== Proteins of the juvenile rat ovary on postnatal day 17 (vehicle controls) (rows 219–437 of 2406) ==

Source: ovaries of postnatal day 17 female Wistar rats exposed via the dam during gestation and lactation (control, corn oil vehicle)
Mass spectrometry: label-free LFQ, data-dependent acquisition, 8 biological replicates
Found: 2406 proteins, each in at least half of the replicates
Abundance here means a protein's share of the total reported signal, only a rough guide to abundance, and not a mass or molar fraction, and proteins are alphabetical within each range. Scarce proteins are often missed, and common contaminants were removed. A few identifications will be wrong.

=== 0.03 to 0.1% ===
Acadl
Acadm
Acat1
Acat2
Actr1b
Adh5
Ahcy
Akr1a1
Alad
Aldh1a1
Aldh6a1
Aldh7a1
Alyref
Anp32a
Anxa1
Ap2a2
Apex1
Arf1
Atic
Atp5f1c
Atp5pb
Atp5pd
Atp5po
Banf1
Bgn
Blmh
Btf3
C1qbp
Ca3
Cbx3
Cct4
Cct8
Cdc42
Clic1
Col1a1
Cox5a
Cse1l
Ctsd
Cyc1
Cycs
Ddost
Ddt
Ddx1
Ddx3y
Ddx5
Dhx15
Dhx9
Dld
Dpp7
Eci2
Eef1b2
Eef1d
Eif3b
Eif3m
Eif4a3
Epb41l2
Ephx1
Esd
Etfa
Fasn
Fbl
Fgb
Fh
Flnb
Fn1
Fus
G3bp1
G6pdx
Galk1
Gdi1
Gsn
Gstm5
Gstt2
Gstt3
H1-1
H2az1
Hadh
Hbb-b1
Hdlbp
Hint1
Hmgb1
Hnrnpa0
Hnrnpc
Hnrnph1
Hprt1
Hpx
Hsd17b10
Hsp90aa1
Hspg2
Igg-2a
Ipo5
Itih3
Khsrp
Kng1l1
Lap3
Lgals5
Lmna
Lonp1
Lrp1
Lrpprc
M0R4B8 (Pyruvate kinase)
Macroh2a1
Mapre1
Matr3
Mbnl1
Mest
Mif
Mt-co2
Mthfd1
Mug1
Myl9
Nap1l1
Nipsnap1
Nipsnap2
Nnt
Nudt21
Nutf2
Ogdh
Ogn
Pa2g4
Pdia4
Pfkp
Pgls
Plin3
Plod2
Por
Ppa1
Ppp1cb
Ppp2r1a
Prdx4
Prelp
Prmt1
Prpf19
Prpf8
Prps2
Psma1
Psma4
Psma6
Psma7
Psmb1
Psmb3
Psmb7
Psmc4
Psmd1
Psmd2
Psmd7
Psme1
Psme2
Ptges3
Ptgr1
Ranbp1
Rida
Rlc-a
Rnh1
Rpl10
Rpl10a
Rpl11
Rpl12
Rpl15
Rpl17
Rpl18a
Rpl23
Rpl24
Rpl27
Rpl30
Rpl8
Rpl9
Rpn1
Rpn2
Rps12
Rps14
Rps15a
Rps16
Rps17
Rps18
Rps19
Rps23
Rps24
Rps27a/Uba52/Ubb/…
Rps5
Rps6
Rps9
Sec23a
Sec31a
Selenbp1
Septin2
Septin7
Serpina1
Sf3a1
Sf3b1
Sfpq
Slc25a1
Slc25a20
Slc25a3
Snrnp200
Sod2
Ssb
Stip1
Syncrip
Taldo1
Tgm2
Tmpo
Ttr
Tubb2b
Tubb6
Uba6
Ube2i
Ube2l3
Ube2n
Uqcrc1
Uqcrc2
Vars1
Vcl
Vdac2
Vdac3
Wdr1
Ywhab
Zp2
Zp3